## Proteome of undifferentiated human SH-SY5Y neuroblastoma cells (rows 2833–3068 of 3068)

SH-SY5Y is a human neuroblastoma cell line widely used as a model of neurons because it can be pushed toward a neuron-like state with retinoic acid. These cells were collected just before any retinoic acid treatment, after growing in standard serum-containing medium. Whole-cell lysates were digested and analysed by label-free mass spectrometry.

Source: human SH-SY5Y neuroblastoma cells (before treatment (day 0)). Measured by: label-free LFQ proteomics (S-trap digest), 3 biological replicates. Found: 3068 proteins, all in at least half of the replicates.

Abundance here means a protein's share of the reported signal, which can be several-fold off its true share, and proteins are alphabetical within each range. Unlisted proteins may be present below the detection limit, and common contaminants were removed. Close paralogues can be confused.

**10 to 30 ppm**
ABCF3 [Q9NUQ8]; ACAA1 [P09110]; ACP2 [P11117]; ALDH1B1 [P30837]; ALDH5A1 [P51649]; ALKBH5 [Q6P6C2]; ANAPC4 [Q9UJX5]; ANGEL2 [Q5VTE6]; ANKRD28 [O15084]; ANO6 [Q4KMQ2]; ARFGAP2/ARFGAP3 [Q8N6H7]; ARVCF [O00192]; ASCC3 [Q8N3C0]; ASMTL [O95671]; ASRGL1 [Q7L266]; ATE1 [O95260]; ATP2B1 [P20020]; AUP1 [Q9Y679]; BAG2 [O95816]; BCKDK [O14874].
CAMSAP2 [Q08AD1]; CCND1 [P24385]; CDK9 [P50750]; CDKN2AIP [Q9NXV6]; CEP97 [Q8IW35]; CHAF1A [Q13111]; CHTF18 [Q8WVB6]; CLIP2 [Q9UDT6]; CMAS [Q8NFW8]; COG3 [Q96JB2]; COMMD9 [Q9P000]; CPOX [P36551]; CTSA [P10619]; CWC22 [Q9HCG8]; DCAF1 [Q9Y4B6]; DCTN5 [Q9BTE1]; DDI2 [Q5TDH0]; DDRGK1 [Q96HY6]; DDX10 [Q13206]; DDX31 [Q9H8H2].
DHX29 [Q7Z478]; DHX40 [Q8IX18]; DIDO1 [Q9BTC0]; DLGAP4 [Q9Y2H0]; DNAJC6 [O75061]; DOCK1 [Q14185]; DPH5 [Q9H2P9]; DRG2 [P55039]; EHD4 [Q9H223]; ELMO1 [Q92556]; ELOVL1 [Q9BW60]; EP400 [Q96L91]; EPB41L5/EPB41L4B [Q9HCM4]; EXD2 [Q9NVH0]; FAH [P16930]; FAM3C [Q92520]; FBXO7 [Q9Y3I1]; FHOD1 [Q9Y613]; FKBP7 [Q9Y680]; FMR1 [Q06787].
FOCAD [Q5VW36]; GATB [O75879]; GGA1 [Q9UJY5]; GM2A [P17900]; GMPPA [Q96IJ6]; HAND2 [P61296]; HAUS3 [Q68CZ6]; HAX1 [O00165]; HEATR6 [Q6AI08]; HIP1R [O75146]; HOOK3 [Q86VS8]; IFIT5 [Q13325]; INTS1 [Q8N201]; INTS14 [Q96SY0]; INTS4 [Q96HW7]; IPO11 [Q9UI26]; ITPR1 [Q14643]; KIDINS220 [Q9ULH0]; KLHL13/KLHL9 [Q9P2N7]; LARS2 [Q15031].
LCMT2 [O60294]; LHPP [Q9H008]; LPGAT1 [Q92604]; LRRC58 [Q96CX6]; LRSAM1 [Q6UWE0]; LYAR [Q9NX58]; MED15 [Q96RN5]; MED23 [Q9ULK4]; MEMO1 [Q9Y316]; MEPCE [Q7L2J0]; MINPP1 [Q9UNW1]; MMP2 [P08253]; MORF4L1 [Q9UBU8]; MRPL10 [Q7Z7H8]; MSH3 [P20585]; MT-ND4 [P03905]; MTFR1L [Q9H019]; MTMR2 [Q13614]; NBAS [A2RRP1]; NDC80 [O14777].
NEFH [P12036]; NFYC [Q13952]; NHEJ1 [Q9H9Q4]; NIPBL [Q6KC79]; NIT1 [Q86X76]; NOP10 [Q9NPE3]; NOP9 [Q86U38]; NPC2 [P61916]; PANX1 [Q96RD7]; PCCB [P05166]; PFDN5 [Q99471]; PIK3C3 [Q8NEB9]; PIP4K2C [Q8TBX8]; PNPLA6 [Q8IY17]; POLR1B [Q9H9Y6]; POLR2G [P62487]; PPP1R10 [Q96QC0]; PPP1R12A [O14974]; PPP4R1 [Q8TF05]; PRKAB1 [Q9Y478].
PSME4 [Q14997]; PSMG2 [Q969U7]; PTAR1 [Q7Z6K3]; PTBP2 [Q9UKA9]; PTGR2 [Q8N8N7]; PXDN [Q92626]; QSOX2 [Q6ZRP7]; QTRT2 [Q9H974]; RAF1/ARAF [P04049]; RALGAPA1 [Q6GYQ0]; RALGAPB [Q86X10]; RANBP6 [O60518]; RBBP6 [Q7Z6E9]; RBM6 [P78332]; RBPJ [Q06330]; REEP6 [Q96HR9]; REPS1 [Q96D71]; RIOX1 [Q9H6W3]; RIPK1 [Q13546]; RPTOR [Q8N122].
RSU1 [Q15404]; RTF1 [Q92541]; SAMD4B [Q5PRF9]; SAR1B [Q9Y6B6]; SCPEP1 [Q9HB40]; SCYL2 [Q6P3W7]; SEC24A [O95486]; SEC24B [O95487]; SELENOF [O60613]; SEPTIN3 [Q9UH03]; SHD [Q96IW2]; SLC27A3 [Q5K4L6]; SLC27A4 [Q6P1M0]; SPG21 [Q9NZD8]; SRBD1 [Q8N5C6]; SSU72 [Q9NP77]; STK4 [Q13043]; STX18 [Q9P2W9]; TAF7 [Q15545]; TASOR [Q9UK61].
TBC1D15 [Q8TC07]; TBP/TBPL2 [P20226]; TIPIN [Q9BVW5]; TMEM87A [Q8NBN3]; TOE1 [Q96GM8]; TPRKB [Q9Y3C4]; TRAPPC4 [Q9Y296]; TTC28 [Q96AY4]; UAP1L1 [Q3KQV9]; UBE2G1 [P62253]; UBE4A [Q14139]; UBE4B [O95155]; URB1 [O60287]; URGCP [Q8TCY9]; USP24 [Q9UPU5]; UTP11 [Q9Y3A2]; VIPAS39 [Q9H9C1]; VPS13C [Q709C8]; VPS41 [P49754]; VPS52 [Q8N1B4].
WASHC4 [Q2M389]; WASHC5 [Q12768]; WDR11 [Q9BZH6]; WTAP [Q15007]; YRDC [Q86U90]; ZCCHC3 [Q9NUD5]; ZNF24 [P17028]; ZNF316 [A6NFI3].

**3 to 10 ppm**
ATG7 [O95352]; B4GALT3 [O60512]; BAZ1A [Q9NRL2]; BIN1 [O00499]; CXADR [P78310]; DDX54 [Q8TDD1]; DDX55 [Q8NHQ9]; DIABLO [Q9NR28]; DMXL2 [Q8TDJ6]; DOCK4 [Q8N1I0]; ECD [O95905]; EHD3 [Q9NZN3]; ERAL1 [O75616]; ESRRG [P62508]; FADD [Q13158]; GTPBP3 [Q969Y2]; HERC2/HERC2P3 [O95714].
INPP4A [Q96PE3]; INTS2 [Q9H0H0]; LONP2 [Q86WA8]; MED24 [O75448]; NAA16 [Q6N069]; NSUN6 [Q8TEA1]; PALS1 [Q8N3R9]; PDK3 [Q15120]; RABGGTA [Q92696]; RDH13 [Q8NBN7]; RELCH [Q9P260]; RNF213 [Q63HN8]; RNGTT [O60942]; SCFD2 [Q8WU76]; SPINDOC [Q9BUA3]; STAMBPL1 [Q96FJ0]; TAF6L [Q9Y6J9].
TBCEL [Q5QJ74]; TCP11L1 [Q9NUJ3]; TOM1 [O60784]; TRIM3 [O75382]; TRIP10 [Q15642]; TRMT11 [Q7Z4G4]; TSR2 [Q969E8]; TTI2 [Q6NXR4]; UBXN6 [Q9BZV1]; URB2 [Q14146]; XPO6 [Q96QU8]; ZNF598 [Q86UK7].

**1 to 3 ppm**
OSBPL1A [Q9BXW6]; TGFBRAP1 [Q8WUH2].